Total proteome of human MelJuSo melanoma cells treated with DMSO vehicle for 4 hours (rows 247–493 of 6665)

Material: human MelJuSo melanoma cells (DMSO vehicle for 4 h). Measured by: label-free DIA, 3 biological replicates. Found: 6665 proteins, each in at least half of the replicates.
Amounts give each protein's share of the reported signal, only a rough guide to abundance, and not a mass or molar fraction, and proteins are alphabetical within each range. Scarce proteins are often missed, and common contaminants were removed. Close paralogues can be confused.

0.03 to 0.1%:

| gene name | name |
| --- | --- |
| ACO1 | Cytoplasmic aconitate hydratase |
| ACOT7 | Cytosolic acyl coenzyme A thioester hydrolase |
| ADH5 | Alcohol dehydrogenase class-3 |
| AIFM1 | Apoptosis-inducing factor 1, mitochondrial |
| AK1 | Adenylate kinase isoenzyme 1 |
| AK2 | Adenylate kinase 2, mitochondrial |
| ALDH18A1 | Delta-1-pyrroline-5-carboxylate synthase |
| ANP32A | Acidic leucine-rich nuclear phosphoprotein 32 family member A |
| ANP32B | Acidic leucine-rich nuclear phosphoprotein 32 family member B |
| ANXA6 | Annexin A6 |
| APRT | Adenine phosphoribosyltransferase |
| ARF1 | ADP-ribosylation factor 1 |
| ARF3/ARF1 | ADP-ribosylation factor 3 |
| ATIC | Bifunctional purine biosynthesis protein ATIC |
| ATOX1 | Copper transport protein ATOX1 |
| ATP1A1 | Sodium/potassium-transporting ATPase subunit alpha-1 |
| ATP5F1C | ATP synthase F(1) complex subunit gamma, mitochondrial |
| ATP5F1D | ATP synthase F(1) complex subunit delta, mitochondrial |
| ATP5MG | ATP synthase F(0) complex subunit g, mitochondrial |
| ATP5PD | ATP synthase peripheral stalk subunit d, mitochondrial |
| B2M | Beta-2-microglobulin |
| C6orf120 | UPF0669 protein C6orf120 |
| CACYBP | Calcyclin-binding protein |
| CALU | Calumenin |
| CAND1 | Cullin-associated NEDD8-dissociated protein 1 |
| CAPZA1 | F-actin-capping protein subunit alpha-1 |
| CCT8 | T-complex protein 1 subunit theta |
| CD81 | CD81 antigen |
| CDC37 | Hsp90 co-chaperone Cdc37 |
| CDC42 | Cell division control protein 42 homolog |
| CDK1 | Cyclin-dependent kinase 1 |
| CMPK1 | UMP-CMP kinase |
| CNDP2 | Cytosolic non-specific dipeptidase |
| CNN3 | Calponin-3 |
| COPG1 | Coatomer subunit gamma-1 |
| COX5A | Cytochrome c oxidase subunit 5A, mitochondrial |
| CPNE1 | Copine-1 |
| CPNE3 | Copine-3 |
| CPPED1 | Serine/threonine-protein phosphatase CPPED1 |
| CS | Citrate synthase, mitochondrial |
| CSE1L | Exportin-2 |
| CSNK2B | Casein kinase II subunit beta |
| CTDSPL2 | CTD small phosphatase-like protein 2 |
| CTSD | Cathepsin D |
| CYCS | Cytochrome c |
| DDOST | Dolichyl-diphosphooligosaccharide--protein glycosyltransferase 48 kDa subunit |
| DDT | D-dopachrome decarboxylase |
| DDX21 | Nucleolar RNA helicase 2 |
| DDX3X | ATP-dependent RNA helicase DDX3X |
| DDX47 | Probable ATP-dependent RNA helicase DDX47 |
| DDX49 | Probable ATP-dependent RNA helicase DDX49 |
| DHX15 | ATP-dependent RNA helicase DHX15 |
| DPY30 | Protein dpy-30 homolog |
| DSTN | Destrin |
| ECHS1 | Enoyl-CoA hydratase, mitochondrial |
| ECPAS | Proteasome adapter and scaffold protein ECM29 |
| EIF2S3/EIF2S3B | Eukaryotic translation initiation factor 2 subunit 3 |
| EIF3A | Eukaryotic translation initiation factor 3 subunit A |
| EIF3B | Eukaryotic translation initiation factor 3 subunit B |
| EIF3C | Eukaryotic translation initiation factor 3 subunit C |
| EIF3I | Eukaryotic translation initiation factor 3 subunit I |
| EIF4A3 | Eukaryotic initiation factor 4A-III |
| EIF5 | Eukaryotic translation initiation factor 5 |
| EIF6 | Eukaryotic translation initiation factor 6 |
| ELAVL1 | ELAV-like protein 1 |
| EMC4 | ER membrane protein complex subunit 4 |
| ERH | Enhancer of rudimentary homolog |
| FABP5 | Fatty acid-binding protein 5 |
| FEN1 | Flap endonuclease 1 |
| FKBP1A | Peptidyl-prolyl cis-trans isomerase FKBP1A |
| FLNA | Filamin-A |
| FUS | RNA-binding protein FUS |
| G6PD | Glucose-6-phosphate 1-dehydrogenase |
| GANAB | Neutral alpha-glucosidase AB |
| GARS1 | Glycine--tRNA ligase |
| GDI2 | Rab GDP dissociation inhibitor beta |
| GLO1 | Lactoylglutathione lyase |
| GLRX3 | Glutaredoxin-3 |
| GNG12 | Guanine nucleotide-binding protein G(I)/G(S)/G(O) subunit gamma-12 |
| GPNMB | Transmembrane glycoprotein NMB |
| GRSF1 | G-rich sequence factor 1 |
| GSN | Gelsolin |
| GSTO1 | Glutathione S-transferase omega-1 |
| H1-0 | Histone H1.0 |
| H1-2 | Histone H1.2 |
| H2AZ1/H2AZ2 | Histone H2A.Z |
| HLA-DRB1 | HLA class II histocompatibility antigen, DRB1 beta chain |
| HNRNPA0 | Heterogeneous nuclear ribonucleoprotein A0 |
| HNRNPF | Heterogeneous nuclear ribonucleoprotein F |
| HNRNPH1 | Heterogeneous nuclear ribonucleoprotein H |
| HNRNPR | Heterogeneous nuclear ribonucleoprotein R |
| HSPA1A/HSPA1B | Heat shock 70 kDa protein 1A |
| HSPA4 | Heat shock 70 kDa protein 4 |
| HSPH1 | Heat shock protein 105 kDa |
| HUWE1 | E3 ubiquitin-protein ligase HUWE1 |
| IDH1 | Isocitrate dehydrogenase [NADP] cytoplasmic |
| IDH3A | Isocitrate dehydrogenase [NAD] subunit alpha, mitochondrial |
| IGF2BP3 | Insulin-like growth factor 2 mRNA-binding protein 3 |
| ILF3 | Interleukin enhancer-binding factor 3 |
| IMPDH2 | Inosine-5'-monophosphate dehydrogenase 2 |
| IPO5 | Importin-5 |
| JPT1 | Jupiter microtubule associated homolog 1 |
| KHDRBS1 | KH domain-containing, RNA-binding, signal transduction-associated protein 1 |
| LAMP1 | Lysosome-associated membrane glycoprotein 1 |
| LBR | Delta(14)-sterol reductase LBR |
| LGALS3BP | Galectin-3-binding protein |
| LMNB1 | Lamin-B1 |
| MAP4 | Microtubule-associated protein 4 |
| MAPRE1 | Microtubule-associated protein RP/EB family member 1 |
| MATR3 | Matrin-3 |
| MCAM | Cell surface glycoprotein MUC18 |
| MDH1 | Malate dehydrogenase, cytoplasmic |
| MSN | Moesin |
| MT-CO2 | Cytochrome c oxidase subunit 2 |
| MTPN | Myotrophin |
| MYDGF | Myeloid-derived growth factor |
| MYL12B/MYL12A | Myosin regulatory light chain 12B |
| MYL6B/MYL6 | Myosin light chain 6B |
| NACA | Nascent polypeptide-associated complex subunit alpha, muscle-specific form |
| NAP1L4 | Nucleosome assembly protein 1-like 4 |
| NARS1 | Asparagine--tRNA ligase, cytoplasmic |
| NASP | Nuclear autoantigenic sperm protein |
| NEDD8 | Ubiquitin-like protein NEDD8 |
| NNT | NAD(P) transhydrogenase, mitochondrial |
| NOLC1 | Nucleolar and coiled-body phosphoprotein 1 |
| NUDC | Nuclear migration protein nudC |
| NUTF2 | Nuclear transport factor 2 |
| OAT | Ornithine aminotransferase, mitochondrial |
| OLA1 | Obg-like ATPase 1 |
| PA2G4 | Proliferation-associated protein 2G4 |
| PABPC1 | Polyadenylate-binding protein 1 |
| PAFAH1B2 | Platelet-activating factor acetylhydrolase IB subunit alpha2 |
| PAICS | Bifunctional phosphoribosylaminoimidazole carboxylase/phosphoribosylaminoimidazole succinocarboxamide synthetase |
| PARK7 | Parkinson disease protein 7 |
| PCMT1 | Protein-L-isoaspartate(D-aspartate) O-methyltransferase |
| PDCD5 | Programmed cell death protein 5 |
| PDIA4 | Protein disulfide-isomerase A4 |
| PEBP1 | Phosphatidylethanolamine-binding protein 1 |
| PLEC | Plectin |
| PPA1 | Inorganic pyrophosphatase |
| PPM1G | Protein phosphatase 1G |
| PPP1CC/PPP1CA/PPP1CB | Serine/threonine-protein phosphatase PP1-gamma catalytic subunit |
| PPP2CB/PPP2CA | Serine/threonine-protein phosphatase 2A catalytic subunit beta isoform |
| PPP2R1A | Serine/threonine-protein phosphatase 2A 65 kDa regulatory subunit A alpha isoform |
| PPP5C | Serine/threonine-protein phosphatase 5 |
| PRDX4 | Peroxiredoxin-4 |
| PRDX5 | Peroxiredoxin-5, mitochondrial |
| PRKAR1A | cAMP-dependent protein kinase type I-alpha regulatory subunit |
| PRKCSH | Glucosidase 2 subunit beta |
| PRMT1 | Protein arginine N-methyltransferase 1 |
| PRPS2/PRPS1 | Ribose-phosphate pyrophosphokinase 2 |
| PSMA1 | Proteasome subunit alpha type-1 |
| PSMA4 | Proteasome subunit alpha type-4 |
| PSMA6 | Proteasome subunit alpha type-6 |
| PSMA7 | Proteasome subunit alpha type-7 |
| PSMB1 | Proteasome subunit beta type-1 |
| PSMB2 | Proteasome subunit beta type-2 |
| PSMB3 | Proteasome subunit beta type-3 |
| PSMD2 | 26S proteasome non-ATPase regulatory subunit 2 |
| PSME3 | Proteasome activator complex subunit 3 |
| PUF60 | Poly(U)-binding-splicing factor PUF60 |
| RAB10 | Ras-related protein Rab-10 |
| RAB1A | Ras-related protein Rab-1A |
| RAB5A/RAB5C/RAB5B | Ras-related protein Rab-5A |
| RAC1 | Ras-related C3 botulinum toxin substrate 1 |
| RANBP6 | Ran-binding protein 6 |
| RBBP7 | Histone-binding protein RBBP7 |
| RBM3 | RNA-binding protein 3 |
| RBM39 | RNA-binding protein 39 |
| RNH1 | Ribonuclease inhibitor |
| RNPS1 | RNA-binding protein with serine-rich domain 1 |
| RPL17 | Large ribosomal subunit protein uL22 |
| RPL19 | Large ribosomal subunit protein eL19 |
| RPL23A | Large ribosomal subunit protein uL23 |
| RPL26/RPL26L1 | Large ribosomal subunit protein uL24 |
| RPL28 | Large ribosomal subunit protein eL28 |
| RPL32 | Large ribosomal subunit protein eL32 |
| RPL35 | Large ribosomal subunit protein uL29 |
| RPL36 | Large ribosomal subunit protein eL36 |
| RPL36A/RPL36AL | Large ribosomal subunit protein eL42 |
| RPL37A | Large ribosomal subunit protein eL43 |
| RPL8 | Large ribosomal subunit protein uL2 |
| RPN1 | Dolichyl-diphosphooligosaccharide--protein glycosyltransferase subunit 1 |
| RPS12 | Small ribosomal subunit protein eS12 |
| RPS15A | Small ribosomal subunit protein uS8 |
| RPS20 | Small ribosomal subunit protein uS10 |
| RPS26 | Small ribosomal subunit protein eS26 |
| RRBP1 | Ribosome-binding protein 1 |
| RSL1D1 | Ribosomal L1 domain-containing protein 1 |
| RTN4 | Reticulon-4 |
| RTRAF | RNA transcription, translation and transport factor protein |
| RUVBL1 | RuvB-like 1 |
| RUVBL2 | RuvB-like 2 |
| S100A11 | Protein S100-A11 |
| SAP18 | Histone deacetylase complex subunit SAP18 |
| SAR1A | Small COPII coat GTPase SAR1A |
| SEPTIN2 | Septin-2 |
| SEPTIN9 | Septin-9 |
| SERPINE2 | Glia-derived nexin |
| SET | Protein SET |
| SF1 | Splicing factor 1 |
| SFPQ | Splicing factor, proline- and glutamine-rich |
| SH3BGRL3 | SH3 domain-binding glutamic acid-rich-like protein 3 |
| SIRT1 | NAD-dependent protein deacetylase sirtuin-1 |
| SLC1A5 | Neutral amino acid transporter B(0) |
| SLC25A13 | Electrogenic aspartate/glutamate antiporter SLC25A13, mitochondrial |
| SLC25A3 | Solute carrier family 25 member 3 |
| SLC25A6 | ADP/ATP translocase 3 |
| SLC3A2 | Amino acid transporter heavy chain SLC3A2 |
| SLC7A1 | High affinity cationic amino acid transporter 1 |
| SND1 | Staphylococcal nuclease domain-containing protein 1 |
| SNRPD1 | Small nuclear ribonucleoprotein Sm D1 |
| SNW1 | SNW domain-containing protein 1 |
| SPTBN1 | Spectrin beta chain, non-erythrocytic 1 |
| SRM | Spermidine synthase |
| SRP14 | Signal recognition particle 14 kDa protein |
| SRSF7 | Serine/arginine-rich splicing factor 7 |
| SSB | Lupus La protein |
| SSRP1 | FACT complex subunit SSRP1 |
| ST13 | Hsc70-interacting protein |
| STOML2 | Stomatin-like protein 2, mitochondrial |
| SUB1 | Activated RNA polymerase II transcriptional coactivator p15 |
| SYNCRIP | Heterogeneous nuclear ribonucleoprotein Q |
| TAGLN2 | Transgelin-2 |
| TARDBP | TAR DNA-binding protein 43 |
| TBCA | Tubulin-specific chaperone A |
| TK1 | Thymidine kinase, cytosolic |
| TLN1 | Talin-1 |
| TPT1 | Translationally-controlled tumor protein |
| TRA2B | Transformer-2 protein homolog beta |
| TRAP1 | Heat shock protein 75 kDa, mitochondrial |
| TUBA3C/TUBA3D | Tubulin alpha-3C chain |
| TUBB2A | Tubulin beta-2A chain |
| TUBB6 | Tubulin beta-6 chain |
| TUFM | Elongation factor Tu, mitochondrial |
| TXNDC5 | Thioredoxin domain-containing protein 5 |
| TXNRD1 | Thioredoxin reductase 1, cytoplasmic |
| U2AF2 | Splicing factor U2AF 65 kDa subunit |
| UBE2I | SUMO-conjugating enzyme UBC9 |
| UFM1 | Ubiquitin-fold modifier 1 |
| UHRF1 | E3 ubiquitin-protein ligase UHRF1 |
| UROD | Uroporphyrinogen decarboxylase |
| USP5 | Ubiquitin carboxyl-terminal hydrolase 5 |
| UTRN | Utrophin |
| VDAC2 | Non-selective voltage-gated ion channel VDAC2 |
| YBX1 | Y-box-binding protein 1 |
| YWHAH | 14-3-3 protein eta |